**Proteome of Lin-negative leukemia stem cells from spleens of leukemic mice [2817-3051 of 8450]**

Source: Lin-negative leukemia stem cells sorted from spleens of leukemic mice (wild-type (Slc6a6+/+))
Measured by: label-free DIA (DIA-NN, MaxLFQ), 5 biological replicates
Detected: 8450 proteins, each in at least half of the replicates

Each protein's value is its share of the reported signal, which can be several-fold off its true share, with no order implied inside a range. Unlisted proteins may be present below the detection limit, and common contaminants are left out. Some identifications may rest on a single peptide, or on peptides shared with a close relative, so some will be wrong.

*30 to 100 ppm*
Abcb1a (ATP-dependent translocase ABCB1)
Abhd11 (sn-1-specific diacylglycerol lipase ABHD11)
Abraxas2 (BRISC complex subunit Abraxas 2)
Acad8 (Isobutyryl-CoA dehydrogenase, mitochondrial)
Acot9 (Acyl-coenzyme A thioesterase 9, mitochondrial)
Acsf2 (Medium-chain acyl-CoA ligase ACSF2, mitochondrial)
Acy1 (Aminoacylase-1)
Adgre5 (Adhesion G protein-coupled receptor E5)
Adprs (ADP-ribosylhydrolase ARH3)
Afg2a (ATPase family gene 2 protein homolog A)
Agk (Acylglycerol kinase, mitochondrial)
Aldh4a1 (Delta-1-pyrroline-5-carboxylate dehydrogenase, mitochondrial)
Alg2 (Alpha-1,3/1,6-mannosyltransferase ALG2)
Ankfy1 (Rabankyrin-5)
Ankle2 (Ankyrin repeat and LEM domain-containing protein 2)
Ap3m1 (AP-3 complex subunit mu-1)
Arid2 (AT-rich interactive domain-containing protein 2)
Armc10 (Armadillo repeat-containing protein 10)
Arpc1a (Actin-related protein 2/3 complex subunit 1A)
Ascc3 (Activating signal cointegrator 1 complex subunit 3)
Asf1b (Histone chaperone ASF1B)
Atad2 (ATPase family AAA domain-containing protein 2)
Atp13a3 (Polyamine-transporting ATPase 13A3)
Atp2c1 (Calcium-transporting ATPase type 2C member 1)
Atxn2 (Ataxin-2)
Babam1 (BRISC and BRCA1-A complex member 1)
Babam2 (BRISC and BRCA1-A complex member 2)
Bicra (BRD4-interacting chromatin-remodeling complex-associated protein)
Birc6 (Dual E2 ubiquitin-conjugating enzyme/E3 ubiquitin-protein ligase BIRC6)
Btaf1 (B-TFIID TATA-box-binding protein-associated factor 1)
Carhsp1 (Calcium-regulated heat stable protein 1)
Cbll1 (E3 ubiquitin-protein ligase Hakai)
Cc2d1b (Coiled-coil and C2 domain-containing protein 1B)
Ccdc59 (Thyroid transcription factor 1-associated protein 26)
Ccna2 (Cyclin-A2)
Ccnb1 (G2/mitotic-specific cyclin-B1)
Cd44 (CD44 antigen)
Cdca7l (Cell division cycle-associated 7-like protein)
Cenpa (Histone H3-like centromeric protein A)
Cenpv (Centromere protein V)
Cfap20 (Cilia- and flagella-associated protein 20)
Cfap418 (Cilia- and flagella-associated protein 418)
Chaf1b (Chromatin assembly factor 1 subunit B)
Chd2 (Chromodomain-helicase-DNA-binding protein 2)
Clpb (Mitochondrial disaggregase)
Cnpy4 (Protein canopy homolog 4)
Cst3 (Cystatin-C)
Ctse (Cathepsin E)
Dctn1 (Dynactin subunit 1)
Ddx51 (ATP-dependent RNA helicase DDX51)
Dhcr7 (7-dehydrocholesterol reductase)
Dhrs7 (Dehydrogenase/reductase SDR family member 7)
Dhx35 (RNA helicase)
Dhx36 (ATP-dependent DNA/RNA helicase DHX36)
Dmxl1 (DmX-like protein 1)
Dnaaf5 (Dynein axonemal assembly factor 5)
Dynlt1 (Dynein light chain Tctex-type 1)
Ecsit (Evolutionarily conserved signaling intermediate in Toll pathway, mitochondrial)
Eef1e1 (Eukaryotic translation elongation factor 1 epsilon-1)
Eif2ak2 (Interferon-induced, double-stranded RNA-activated protein kinase)
Enam (Enamelin)
Evi2b (Protein EVI2B)
Exoc1 (Exocyst complex component 1)
Exoc7 (Exocyst complex component 7)
Fam162a (Protein FAM162A)
Fam50a (Protein FAM50A)
Fam98c (Family with sequence similarity 98, member C)
Fbxo30 (F-box only protein 30)
Fbxo6 (F-box only protein 6)
Fcho1 (F-BAR domain only protein 1)
Fdx1 (Adrenodoxin, mitochondrial)
Fsaf1 (40S small subunit processome assembly factor 1)
Fxr2 (RNA-binding protein FXR2)
Gadd45gip1 (Large ribosomal subunit protein mL64)
Gak (Cyclin-G-associated kinase)
Gcc2 (GRIP and coiled-coil domain-containing protein 2)
Gins4 (DNA replication complex GINS protein SLD5)
Glul (Glutamine synthetase)
Gmeb1 (Glucocorticoid modulatory element-binding protein 1)
Gng12 (Guanine nucleotide-binding protein G(I)/G(S)/G(O) subunit gamma-12)
Gng5 (Guanine nucleotide-binding protein G(I)/G(S)/G(O) subunit gamma-5)
Golm1 (Golgi membrane protein 1)
Golph3 (Golgi phosphoprotein 3)
Golph3l (Golgi phosphoprotein 3-like)
Gpaa1 (GPI-anchor transamidase component GPAA1)
Grk2 (Beta-adrenergic receptor kinase 1)
Gstm5 (Glutathione S-transferase Mu 5)
Gstt2 (Glutathione S-transferase theta-2)
Gstz1 (Maleylacetoacetate isomerase)
Gtf3c4 (General transcription factor 3C polypeptide 4)
Gtf3c5 (General transcription factor 3C polypeptide 5)
Hbs1l (HBS1-like protein)
Hmg20a (High mobility group protein 20A)
Hnrnph3 (Heterogeneous nuclear ribonucleoprotein H3)
Hsdl1 (Inactive hydroxysteroid dehydrogenase-like protein 1)
Isg20 (Interferon-stimulated gene 20 kDa protein)
Ivns1abp (Influenza virus NS1A-binding protein homolog)
Jpt1 (Jupiter microtubule associated homolog 1)
Jup (Junction plakoglobin)
Katnb1 (Katanin p80 WD40 repeat-containing subunit B1)
Kif18a (Kinesin-like protein KIF18A)
Kifc1 (Kinesin-like protein KIFC1)
Kti12 (Protein KTI12 homolog)
Leng8 (Leukocyte receptor cluster member 8 homolog)
Lin7c (Protein lin-7 homolog C)
Lrrc45 (Leucine-rich repeat-containing protein 45)
Ltf (Lactotransferrin)
Lxn (Latexin)
Lztfl1 (Leucine zipper transcription factor-like protein 1)
Mad1l1 (Mitotic spindle assembly checkpoint protein MAD1)
Madd (MAP kinase-activating death domain protein)
Man1a2 (Mannosyl-oligosaccharide 1,2-alpha-mannosidase IB)
Man2b2 (Epididymis-specific alpha-mannosidase)
Map2k4 (Dual specificity mitogen-activated protein kinase kinase 4)
Map3k7 (Mitogen-activated protein kinase kinase kinase 7)
Mapkapk3 (MAP kinase-activated protein kinase 3)
Marchf5 (E3 ubiquitin-protein ligase MARCHF5)
Mboat7 (Membrane-bound acylglycerophosphatidylinositol O-acyltransferase MBOAT7)
Mdc1 (Mediator of DNA damage checkpoint protein 1)
Mettl13 (eEF1A lysine and N-terminal methyltransferase)
Mff (Mitochondrial fission factor)
Mien1 (Migration and invasion enhancer 1)
Mier1 (Mesoderm induction early response protein 1)
Mindy1 (Ubiquitin carboxyl-terminal hydrolase MINDY-1)
Mnat1 (CDK-activating kinase assembly factor MAT1)
Mov10 (Putative helicase MOV-10)
Mrpl13 (Large ribosomal subunit protein uL13m)
Mrpl40 (Large ribosomal subunit protein mL40)
Mrpl48 (Large ribosomal subunit protein mL48)
Mrps35 (Small ribosomal subunit protein mS35)
Mtatp8 (ATP synthase F(0) complex subunit 8)
Mtnd4 (NADH-ubiquinone oxidoreductase chain 4)
Myo1c (Unconventional myosin-Ic)
Ncapd3 (Condensin-2 complex subunit D3)
Ncbp3 (Nuclear cap-binding protein subunit 3)
Nck1 (SH2/SH3 adapter protein Nck1)
Ndufaf1 (Complex I intermediate-associated protein 30, mitochondrial)
Nek9 (Serine/threonine-protein kinase Nek9)
Nemf (Ribosome quality control complex subunit NEMF)
Nfkb2 (Nuclear factor NF-kappa-B p100 subunit)
Nhlrc2 (NHL repeat-containing protein 2)
Nipsnap1 (Protein NipSnap homolog 1)
Nit1 (Deaminated glutathione amidase)
Nkrf (NF-kappa-B-repressing factor)
Nol7 (U3 small nucleolar RNA-associated protein NOL7)
Nop9 (Nucleolar protein 9)
Nr3c1 (Glucocorticoid receptor)
Nub1 (NEDD8 ultimate buster 1)
Oas1a (2'-5'-oligoadenylate synthase 1A)
Orc2 (Origin recognition complex subunit 2)
Orc5 (Origin recognition complex subunit 5)
Otud4 (OTU domain-containing protein 4)
Pbk (Lymphokine-activated killer T-cell-originated protein kinase)
Pccb (Propionyl-CoA carboxylase beta chain, mitochondrial)
Pdcl3 (Phosducin-like protein 3)
Pdxdc1 (Pyridoxal-dependent decarboxylase domain-containing protein 1)
Pef1 (Peflin)
Phf3 (PHD finger protein 3)
Pip4k2b (Phosphatidylinositol 5-phosphate 4-kinase type-2 beta)
Pithd1 (PITH domain-containing protein 1)
Plcl2 (Inactive phospholipase C-like protein 2)
Plgrkt (Plasminogen receptor (KT))
Pnp2 (Purine nucleoside phosphorylase)
Pnpo (Pyridoxine-5'-phosphate oxidase)
Polr1d (DNA-directed RNA polymerases I and III subunit RPAC2)
Ppil4 (Peptidyl-prolyl cis-trans isomerase-like 4)
Ppip5k2 (Inositol hexakisphosphate and diphosphoinositol-pentakisphosphate kinase 2)
Ppp1r9b (Neurabin-2)
Prkd2 (Serine/threonine-protein kinase D2)
Prmt3 (Protein arginine N-methyltransferase 3)
Psmd10 (26S proteasome non-ATPase regulatory subunit 10)
Psme4 (Proteasome activator complex subunit 4)
Q3TQI7 (Splicing factor C9orf78 homolog)
Q80WR5 (UPF0688 protein C1orf174 homolog)
Rabac1 (Prenylated Rab acceptor protein 1)
Rad51ap1 (RAD51-associated protein 1)
Raf1 (RAF proto-oncogene serine/threonine-protein kinase)
Ranbp10 (Ran-binding protein 10)
Rasal3 (RAS protein activator like-3)
Rbl1 (Retinoblastoma-like protein 1)
Rbm4 (RNA-binding protein 4)
Rfk (Riboflavin kinase)
Rpp25l (Ribonuclease P protein subunit p25-like protein)
RtcA (RNA 3'-terminal phosphate cyclase)
Runx2 (Runt-related transcription factor 2)
Scly (Selenocysteine lyase)
Sco1 (Protein SCO1 homolog, mitochondrial)
Sde2 (Splicing regulator SDE2)
Sdhc (Succinate dehydrogenase cytochrome b560 subunit, mitochondrial)
Sec24a (Protein transport protein Sec24A)
Sfxn3 (Sideroflexin-3)
Sgpp1 (Sphingosine-1-phosphate phosphatase 1)
Sik3 (Serine/threonine-protein kinase SIK3)
Skic2 (Superkiller complex protein 2)
Skp1 (S-phase kinase-associated protein 1)
Slfn9 (Schlafen family member 9)
Smap1 (Stromal membrane-associated protein 1)
Smarca2 (SWI/SNF-related matrix-associated actin-dependent regulator of chromatin subfamily A member 2)
Smpd4 (Sphingomyelin phosphodiesterase 4)
Snf8 (Vacuolar-sorting protein SNF8)
Spout1 (28S rRNA (uridine-N(3))-methyltransferase)
Spryd4 (SPRY domain-containing protein 4)
Spta1 (Spectrin alpha chain, erythrocytic 1)
Sqstm1 (Sequestosome-1)
Sra1 (Steroid receptor RNA activator 1)
Srbd1 (S1 RNA-binding domain-containing protein 1)
Srek1 (Splicing regulatory glutamine/lysine-rich protein 1)
Stap1 (Signal-transducing adaptor protein 1)
Suz12 (Polycomb protein Suz12)
Taf12 (Transcription initiation factor TFIID subunit 12)
Tbcc (Tubulin-specific chaperone C)
Tbl1x (F-box-like/WD repeat-containing protein TBL1X)
Tbp (TATA-box-binding protein)
Tjp1 (Tight junction protein 1)
Tkfc (Triokinase/FMN cyclase)
Tmem126b (Complex I assembly factor TMEM126B, mitochondrial)
Toe1 (Target of EGR1 protein 1)
Trim33 (E3 ubiquitin-protein ligase TRIM33)
Trim9 (E3 ubiquitin-protein ligase TRIM9)
Ttc5 (Tetratricopeptide repeat protein 5)
Twf1 (Twinfilin-1)
Txndc12 (Thioredoxin domain-containing protein 12)
Ube2e3 (Ubiquitin-conjugating enzyme E2 E3)
Ubqln1 (Ubiquilin-1)
Ubr5 (E3 ubiquitin-protein ligase UBR5)
Ubr7 (Putative E3 ubiquitin-protein ligase UBR7)
Upf2 (Regulator of nonsense transcripts 2)
Upf3b (UPF3 regulator of nonsense transcripts homolog B (yeast))
Usp19 (Ubiquitin carboxyl-terminal hydrolase 19)
Vars2 (Valine--tRNA ligase, mitochondrial)
Vmp1 (Vacuole membrane protein 1)
Wipi2 (WD repeat domain phosphoinositide-interacting protein 2)
Wtap (Pre-mRNA-splicing regulator WTAP)
Ylpm1 (YLP motif-containing protein 1)
Zmynd8 (Zinc finger, MYND-type-containing 8)